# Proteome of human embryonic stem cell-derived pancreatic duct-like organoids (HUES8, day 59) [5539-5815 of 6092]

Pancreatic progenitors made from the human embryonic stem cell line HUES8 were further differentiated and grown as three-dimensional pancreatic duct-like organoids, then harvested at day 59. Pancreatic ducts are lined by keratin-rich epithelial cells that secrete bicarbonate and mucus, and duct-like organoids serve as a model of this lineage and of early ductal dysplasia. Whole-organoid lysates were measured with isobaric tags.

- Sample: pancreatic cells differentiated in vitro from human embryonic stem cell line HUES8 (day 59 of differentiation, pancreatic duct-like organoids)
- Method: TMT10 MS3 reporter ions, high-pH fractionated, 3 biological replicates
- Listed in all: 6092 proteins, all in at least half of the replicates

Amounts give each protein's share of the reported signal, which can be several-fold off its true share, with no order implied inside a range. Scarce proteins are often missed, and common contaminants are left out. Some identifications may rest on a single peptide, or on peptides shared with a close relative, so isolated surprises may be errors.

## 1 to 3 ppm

| gene | protein id | name |
| --- | --- | --- |
| ABCB7 | O75027 | Iron-sulfur clusters transporter ABCB7, mitochondrial |
| ACTR5 | Q9H9F9 | Actin-related protein 5 |
| ADGRG1 | Q9Y653 | Adhesion G-protein coupled receptor G1 |
| AGAP1 | Q9UPQ3 | Arf-GAP with GTPase, ANK repeat and PH domain-containing protein 1 |
| AGFG2 | O95081 | Arf-GAP domain and FG repeat-containing protein 2 |
| AGPAT3 | Q9NRZ7 | 1-acyl-sn-glycerol-3-phosphate acyltransferase gamma |
| ALDOB | P05062 | Fructose-bisphosphate aldolase B |
| ALPK3 | Q96L96 | Alpha-protein kinase 3 |
| ANKRD11 | Q6UB99 | Ankyrin repeat domain-containing protein 11 |
| ARNT | P27540 | Aryl hydrocarbon receptor nuclear translocator |
| B4GALT7 | Q9UBV7 | Beta-1,4-galactosyltransferase 7 |
| BDH1 | Q02338 | D-beta-hydroxybutyrate dehydrogenase, mitochondrial |
| BGN | P21810 | Biglycan |
| BMP2K | Q9NSY1 | BMP-2-inducible protein kinase |
| C2orf69 | Q8N8R5 | Mitochondrial protein C2orf69 |
| C9orf16 | C9orf16 |  |
| CAMLG | P49069 | Guided entry of tail-anchored proteins factor CAMLG |
| CASP10 | Q92851 | Caspase-10 |
| CCNDBP1 | O95273 | Cyclin-D1-binding protein 1 |
| CD81 | P60033 | CD81 antigen |
| CDC20 | Q12834 | Cell division cycle protein 20 homolog |
| CDCA2 | Q69YH5 | Cell division cycle-associated protein 2 |
| CDH3 | P22223 | Cadherin-3 |
| CDH6 | P55285 | Cadherin-6 |
| CEP44 | Q9C0F1 | Centrosomal protein of 44 kDa |
| CEP85 | Q6P2H3 | Centrosomal protein of 85 kDa |
| CEPT1 | Q9Y6K0 | Choline/ethanolaminephosphotransferase 1 |
| CHTF8 | P0CG13 | Chromosome transmission fidelity protein 8 homolog |
| CIC | Q96RK0 | Protein capicua homolog |
| CLK4 | Q9HAZ1 | Dual specificity protein kinase CLK4 |
| COX16 | Q9P0S2 | Cytochrome c oxidase assembly protein COX16 homolog, mitochondrial |
| DGKZ | Q13574 | Diacylglycerol kinase zeta |
| DIAPH3 | Q9NSV4 | Protein diaphanous homolog 3 |
| DKFZp781N011 | DKFZp781N011 | Uncharacterized protein DKFZp781N011 |
| DNA2 | P51530 | DNA replication ATP-dependent helicase/nuclease DNA2 |
| DNAL4 | O96015 | Dynein axonemal light chain 4 |
| DPH1 | Q9BZG8 | 2-(3-amino-3-carboxypropyl)histidine synthase subunit 1 |
| DTX2 | Q86UW9 | Probable E3 ubiquitin-protein ligase DTX2 |
| EIF1B | O60739 | Eukaryotic translation initiation factor 1b |
| ELMO1 | Q92556 | Engulfment and cell motility protein 1 |
| ENC1 | O14682 | Ectoderm-neural cortex protein 1 |
| ENPP1 | P22413 | Ectonucleotide pyrophosphatase/phosphodiesterase family member 1 |
| FAM111A | Q96PZ2 | Serine protease FAM111A |
| FBXO30 | Q8TB52 | F-box only protein 30 |
| FCF1 | Q9Y324 | rRNA-processing protein FCF1 homolog |
| FER | P16591 | Tyrosine-protein kinase Fer |
| FERMT1 | Q9BQL6 | Fermitin family homolog 1 |
| FLRT2 | O43155 | Leucine-rich repeat transmembrane protein FLRT2 |
| GALNT10 | Q86SR1 | Polypeptide N-acetylgalactosaminyltransferase 10 |
| GAP43 | P17677 | Neuromodulin |
| GIGYF1 | O75420 | GRB10-interacting GYF protein 1 |
| GLCCI1 | Q86VQ1 | Glucocorticoid-induced transcript 1 protein |
| GMEB1 | Q9Y692 | Glucocorticoid modulatory element-binding protein 1 |
| GPATCH11 | Q8N954 | G patch domain-containing protein 11 |
| GPC3 | P51654 | Glypican-3 |
| GRAMD1A | Q96CP6 | Protein Aster-A |
| HAUS4 | Q9H6D7 | HAUS augmin-like complex subunit 4 |
| HDAC7 | Q8WUI4 | Histone deacetylase 7 |
| HEATR5A | Q86XA9 | HEAT repeat-containing protein 5A |
| HELZ | P42694 | Probable helicase with zinc finger domain |
| HERC1 | Q15751 | Probable E3 ubiquitin-protein ligase HERC1 |
| HMGXB4 | Q9UGU5 | HMG domain-containing protein 4 |
| IER3IP1 | Q9Y5U9 | Immediate early response 3-interacting protein 1 |
| IGF1R | P08069 | Insulin-like growth factor 1 receptor |
| IMPDH1 | P20839 | Inosine-5'-monophosphate dehydrogenase 1 |
| INCENP | Q9NQS7 | Inner centromere protein |
| IP6K1 | Q92551 | Inositol hexakisphosphate kinase 1 |
| JAK1 | P23458 | Tyrosine-protein kinase JAK1 |
| JTB | O76095 | Protein JTB |
| KANK2 | Q63ZY3 | KN motif and ankyrin repeat domain-containing protein 2 |
| KANSL3 | Q9P2N6 | KAT8 regulatory NSL complex subunit 3 |
| KCTD15 | Q96SI1 | BTB/POZ domain-containing protein KCTD15 |
| KDM2A | Q9Y2K7 | Lysine-specific demethylase 2A |
| KIF14 | Q15058 | Kinesin-like protein KIF14 |
| KIF20B | Q96Q89 | Kinesin-like protein KIF20B |
| KIFC3 | Q9BVG8 | Kinesin-like protein KIFC3 |
| L3MBTL3 | Q96JM7 | Lethal(3)malignant brain tumor-like protein 3 |
| LCMT2 | O60294 | tRNA wybutosine-synthesizing protein 4 |
| LCOR | Q96JN0 | Ligand-dependent corepressor |
| LDLRAP1 | Q5SW96 | Low density lipoprotein receptor adapter protein 1 |
| LENG1 | Q96BZ8 | Leukocyte receptor cluster member 1 |
| LIMK1 | P53667 | LIM domain kinase 1 |
| LYN | P07948 | Tyrosine-protein kinase Lyn |
| MASTL | Q96GX5 | Serine/threonine-protein kinase greatwall |
| MED10 | Q9BTT4 | Mediator of RNA polymerase II transcription subunit 10 |
| MED7 | O43513 | Mediator of RNA polymerase II transcription subunit 7 |
| MGAT1 | P26572 | Alpha-1,3-mannosyl-glycoprotein 2-beta-N-acetylglucosaminyltransferase |
| MRPS18C | Q9Y3D5 | Small ribosomal subunit protein bS18m |
| MTRR | Q9UBK8 | Methionine synthase reductase |
| NAV1 | Q8NEY1 | Neuron navigator 1 |
| NCAPG2 | Q86XI2 | Condensin-2 complex subunit G2 |
| OGFOD3 | Q6PK18 | 2-oxoglutarate and iron-dependent oxygenase domain-containing protein 3 |
| PANX1 | Q96RD7 | Pannexin-1 |
| PARP14 | Q460N5 | Protein mono-ADP-ribosyltransferase PARP14 |
| PCGF2 | P35227 | Polycomb group RING finger protein 2 |
| PDLIM3 | Q53GG5 | PDZ and LIM domain protein 3 |
| PEX3 | P56589 | Peroxisomal biogenesis factor 3 |
| PJA2 | O43164 | E3 ubiquitin-protein ligase Praja-2 |
| PLEKHA8 | Q96JA3 | Pleckstrin homology domain-containing family A member 8 |
| PMS2 | P54278 | Mismatch repair endonuclease PMS2 |
| POGK | Q9P215 | Pogo transposable element with KRAB domain |
| POLR3H | Q9Y535 | DNA-directed RNA polymerase III subunit RPC8 |
| PPP1R14A | Q96A00 | Protein phosphatase 1 regulatory subunit 14A |
| PPP1R14B | Q96C90 | Protein phosphatase 1 regulatory subunit 14B |
| PTPRK | Q15262 | Receptor-type tyrosine-protein phosphatase kappa |
| RAD9A | Q99638 | Cell cycle checkpoint control protein RAD9A |
| RNF170 | Q96K19 | E3 ubiquitin-protein ligase RNF170 |
| RPP14 | O95059 | Ribonuclease P protein subunit p14 |
| RPUSD3 | Q6P087 | Mitochondrial mRNA pseudouridine synthase RPUSD3 |
| SC5D | O75845 | Lathosterol oxidase |
| SCAI | Q8N9R8 | Protein SCAI |
| SEC14L2 | O76054 | SEC14-like protein 2 |
| SELK | SELK |  |
| SELS | SELS |  |
| SEMA4C | Q9C0C4 | Semaphorin-4C |
| SERINC5 | Q86VE9 | Serine incorporator 5 |
| SFXN2 | Q96NB2 | Sideroflexin-2 |
| SIGMAR1 | Q99720 | Sigma non-opioid intracellular receptor 1 |
| SLC6A6 | P31641 | Sodium- and chloride-dependent taurine transporter |
| SLCO2A1 | Q92959 | Solute carrier organic anion transporter family member 2A1 |
| SMCR8 | Q8TEV9 | Guanine nucleotide exchange protein SMCR8 |
| SNAPC4 | Q5SXM2 | snRNA-activating protein complex subunit 4 |
| SOX6 | P35712 | Transcription factor SOX-6 |
| SPAG5 | Q96R06 | Sperm-associated antigen 5 |
| SPDL1 | Q96EA4 | Protein Spindly |
| TGFB1 | P01137 | Transforming growth factor beta-1 proprotein |
| TIPIN | Q9BVW5 | TIMELESS-interacting protein |
| TMEM115 | Q12893 | Transmembrane protein 115 |
| TMEM161A | Q9NX61 | Transmembrane protein 161A |
| TONSL | Q96HA7 | Tonsoku-like protein |
| TRAPPC2 | P0DI81 | Trafficking protein particle complex subunit 2 |
| TRMT2A | Q8IZ69 | tRNA (uracil-5-)-methyltransferase homolog A |
| TTC14 | Q96N46 | Tetratricopeptide repeat protein 14 |
| TTPAL | Q9BTX7 | Alpha-tocopherol transfer protein-like |
| UGT8 | Q16880 | 2-hydroxyacylsphingosine 1-beta-galactosyltransferase |
| URB1 | O60287 | Nucleolar pre-ribosomal-associated protein 1 |
| UROS | UROS |  |
| USE1 | Q9NZ43 | Vesicle transport protein USE1 |
| USH1C | Q9Y6N9 | Harmonin |
| USP13 | Q92995 | Ubiquitin carboxyl-terminal hydrolase 13 |
| USP25 | Q9UHP3 | Ubiquitin carboxyl-terminal hydrolase 25 |
| VANGL2 | Q9ULK5 | Vang-like protein 2 |
| VPS13D | Q5THJ4 | Intermembrane lipid transfer protein VPS13D |
| WNK3 | Q9BYP7 | Serine/threonine-protein kinase WNK3 |
| WRAP53 | Q9BUR4 | Telomerase Cajal body protein 1 |
| XPO6 | Q96QU8 | Exportin-6 |
| XPR1 | Q9UBH6 | Solute carrier family 53 member 1 |
| ZNF219 | Q9P2Y4 | Zinc finger protein 219 |
| ZNF460 | Q14592 | Zinc finger protein 460 |
| ZNF581 | Q9P0T4 | Zinc finger protein 581 |

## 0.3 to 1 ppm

| symbol | accession | description |
| --- | --- | --- |
| ACTR3B | Q9P1U1 | Actin-related protein 3B |
| ADCK1 | Q86TW2 | AarF domain-containing protein kinase 1 |
| ADD2 | P35612 | Beta-adducin |
| ALG13 | Q9NP73 | UDP-N-acetylglucosamine transferase subunit ALG13 |
| ALG9 | Q9H6U8 | Alpha-1,2-mannosyltransferase ALG9 |
| AMMECR1L | Q6DCA0 | AMMECR1-like protein |
| AMN1 | Q8IY45 | Protein AMN1 homolog |
| AMOT | Q4VCS5 | Angiomotin |
| ANAPC13 | Q9BS18 | Anaphase-promoting complex subunit 13 |
| ANAPC2 | Q9UJX6 | Anaphase-promoting complex subunit 2 |
| ANKRD13A | Q8IZ07 | Ankyrin repeat domain-containing protein 13A |
| AP1S3 | Q96PC3 | AP-1 complex subunit sigma-3 |
| ARHGEF10L | Q9HCE6 | Rho guanine nucleotide exchange factor 10-like protein |
| ARHGEF17 | Q96PE2 | Rho guanine nucleotide exchange factor 17 |
| ATF7 | P17544 | Cyclic AMP-dependent transcription factor ATF-7 |
| BAP1 | Q92560 | Ubiquitin carboxyl-terminal hydrolase BAP1 |
| BAZ2A | Q9UIF9 | Bromodomain adjacent to zinc finger domain protein 2A |
| BCAS3 | Q9H6U6 | BCAS3 microtubule associated cell migration factor |
| BICC1 | Q9H694 | Protein bicaudal C homolog 1 |
| BIRC5 | O15392 | Baculoviral IAP repeat-containing protein 5 |
| BRCA1 | P38398 | Breast cancer type 1 susceptibility protein |
| C11orf30 | C11orf30 |  |
| C11orf84 | C11orf84 |  |
| C12orf4 | C12orf4 |  |
| C19orf12 | Q9NSK7 | Protein C19orf12 |
| C6orf132 | Q5T0Z8 | Uncharacterized protein C6orf132 |
| C8orf33 | Q9H7E9 | UPF0488 protein C8orf33 |
| CACNB3 | P54284 | Voltage-dependent L-type calcium channel subunit beta-3 |
| CACUL1 | Q86Y37 | CDK2-associated and cullin domain-containing protein 1 |
| CCDC88A | Q3V6T2 | Girdin |
| CCDC88C | Q9P219 | Protein Daple |
| CCNL2 | Q96S94 | Cyclin-L2 |
| CDAN1 | Q8IWY9 | Codanin-1 |
| CDC42EP3 | Q9UKI2 | Cdc42 effector protein 3 |
| CLYBL | Q8N0X4 | Citramalyl-CoA lyase, mitochondrial |
| CTNNAL1 | Q9UBT7 | Alpha-catulin |
| CXorf38 | Q8TB03 | Uncharacterized protein CXorf38 |
| DAAM1 | Q9Y4D1 | Disheveled-associated activator of morphogenesis 1 |
| DENND4B | O75064 | DENN domain-containing protein 4B |
| DLG5 | Q8TDM6 | Disks large homolog 5 |
| DNAJB5 | O75953 | DnaJ homolog subfamily B member 5 |
| DNAJB9 | Q9UBS3 | DnaJ homolog subfamily B member 9 |
| DNAJC21 | Q5F1R6 | DnaJ homolog subfamily C member 21 |
| DPH6 | Q7L8W6 | Diphthine--ammonia ligase |
| DPPA4 | Q7L190 | Developmental pluripotency-associated protein 4 |
| DYNC2H1 | Q8NCM8 | Cytoplasmic dynein 2 heavy chain 1 |
| ELL2 | O00472 | RNA polymerase II elongation factor ELL2 |
| EVI5L | Q96CN4 | EVI5-like protein |
| FAM184A | Q8NB25 | Protein FAM184A |
| FCHSD1 | Q86WN1 | F-BAR and double SH3 domains protein 1 |
| FGF17 | O60258 | Fibroblast growth factor 17 |
| FKBPL | Q9UIM3 | FK506-binding protein-like |
| FMNL3 | Q8IVF7 | Formin-like protein 3 |
| FYTTD1 | Q96QD9 | UAP56-interacting factor |
| GDPGP1 | Q6ZNW5 | GDP-D-glucose phosphorylase 1 |
| GFPT2 | O94808 | Glutamine--fructose-6-phosphate aminotransferase [isomerizing] 2 |
| GPR89A | B7ZAQ6 | Golgi pH regulator A |
| HMOX1 | P09601 | Heme oxygenase 1 |
| ID1 | P41134 | DNA-binding protein inhibitor ID-1 |
| IFT20 | Q8IY31 | Intraflagellar transport protein 20 homolog |
| IFT22 | Q9H7X7 | Intraflagellar transport protein 22 homolog |
| KCTD3 | Q9Y597 | BTB/POZ domain-containing protein KCTD3 |
| KDM2B | Q8NHM5 | Lysine-specific demethylase 2B |
| LATS1 | O95835 | Serine/threonine-protein kinase LATS1 |
| LEFTY1 | O75610 | Left-right determination factor 1 |
| LIN37 | Q96GY3 | Protein lin-37 homolog |
| LYRM1 | O43325 | LYR motif-containing protein 1 |
| MAGED4 | Q96JG8 | Melanoma-associated antigen D4 |
| MAGI3 | Q5TCQ9 | Membrane-associated guanylate kinase, WW and PDZ domain-containing protein 3 |
| MAP1A | P78559 | Microtubule-associated protein 1A |
| MECOM | Q03112 | Histone-lysine N-methyltransferase MECOM |
| MED19 | A0JLT2 | Mediator of RNA polymerase II transcription subunit 19 |
| MFSD6 | Q6ZSS7 | Major facilitator superfamily domain-containing protein 6 |
| MGLL | Q99685 | Monoglyceride lipase |
| MLLT11 | Q13015 | Protein AF1q |
| MON1B | Q7L1V2 | Vacuolar fusion protein MON1 homolog B |
| MRC2 | Q9UBG0 | C-type mannose receptor 2 |
| NAF1 | Q96HR8 | H/ACA ribonucleoprotein complex non-core subunit NAF1 |
| NKIRAS1 | Q9NYS0 | NF-kappa-B inhibitor-interacting Ras-like protein 1 |
| NLRX1 | Q86UT6 | NLR family member X1 |
| NRM | Q8IXM6 | Nurim |
| OAS1 | P00973 | 2'-5'-oligoadenylate synthase 1 |
| PAN3 | Q58A45 | PAN2-PAN3 deadenylation complex subunit PAN3 |
| PARP2 | Q9UGN5 | Poly [ADP-ribose] polymerase 2 |
| PDK2 | Q15119 | [Pyruvate dehydrogenase (acetyl-transferring)] kinase isozyme 2, mitochondrial |
| PMM1 | Q92871 | Phosphomannomutase 1 |
| PNPLA4 | P41247 | Patatin-like phospholipase domain-containing protein 4 |
| POLI | Q9UNA4 | DNA polymerase iota |
| POP5 | Q969H6 | Ribonuclease P/MRP protein subunit POP5 |
| PRMT9 | Q6P2P2 | Protein arginine N-methyltransferase 9 |
| PTPMT1 | Q8WUK0 | Phosphatidylglycerophosphatase and protein-tyrosine phosphatase 1 |
| PTPRA | P18433 | Receptor-type tyrosine-protein phosphatase alpha |
| R3HCC1 | Q9Y3T6 | R3H and coiled-coil domain-containing protein 1 |
| R3HDM1 | Q15032 | R3H domain-containing protein 1 |
| RASA2 | Q15283 | Ras GTPase-activating protein 2 |
| RBCK1 | Q9BYM8 | RanBP-type and C3HC4-type zinc finger-containing protein 1 |
| RBM4B | Q9BQ04 | RNA-binding protein 4B |
| REM2 | Q8IYK8 | GTP-binding protein REM 2 |
| REPIN1 | Q9BWE0 | DNA-binding protein REPIN1 |
| RIC8B | Q9NVN3 | Chaperone Ric-8B |
| RIPK4 | P57078 | Receptor-interacting serine/threonine-protein kinase 4 |
| RNF41 | Q9H4P4 | E3 ubiquitin-protein ligase NRDP1 |
| SCD | O00767 | Stearoyl-CoA desaturase |
| SCRN3 | Q0VDG4 | Secernin-3 |
| SENP6 | Q9GZR1 | Sentrin-specific protease 6 |
| SEZ6L2 | Q6UXD5 | Seizure 6-like protein 2 |
| SIPA1L3 | O60292 | Signal-induced proliferation-associated 1-like protein 3 |
| SLC18B1 | Q6NT16 | MFS-type transporter SLC18B1 |
| SMTN | P53814 | Smoothelin |
| SOX13 | Q9UN79 | Transcription factor SOX-13 |
| TADA1 | Q96BN2 | Transcriptional adapter 1 |
| TMEM179B | Q7Z7N9 | Transmembrane protein 179B |
| TNFAIP2 | Q03169 | Tumor necrosis factor alpha-induced protein 2 |
| TRMT13 | Q9NUP7 | tRNA:m(4)X modification enzyme TRM13 homolog |
| UHRF1BP1 | UHRF1BP1 |  |
| VPS54 | Q9P1Q0 | Vacuolar protein sorting-associated protein 54 |
| WDR24 | Q96S15 | GATOR2 complex protein WDR24 |
| WRN | Q14191 | Bifunctional 3'-5' exonuclease/ATP-dependent helicase WRN |
| YIPF1 | Q9Y548 | Protein YIPF1 |
| ZBTB10 | Q96DT7 | Zinc finger and BTB domain-containing protein 10 |
| ZBTB7B | O15156 | Zinc finger and BTB domain-containing protein 7B |
| ZFC3H1 | O60293 | Zinc finger C3H1 domain-containing protein |
| ZFYVE26 | Q68DK2 | Zinc finger FYVE domain-containing protein 26 |
| ZKSCAN1 | P17029 | Zinc finger protein with KRAB and SCAN domains 1 |
| ZNF148 | Q9UQR1 | Zinc finger protein 148 |
| ZSCAN18 | Q8TBC5 | Zinc finger and SCAN domain-containing protein 18 |
| ZZZ3 | Q8IYH5 | ZZ-type zinc finger-containing protein 3 |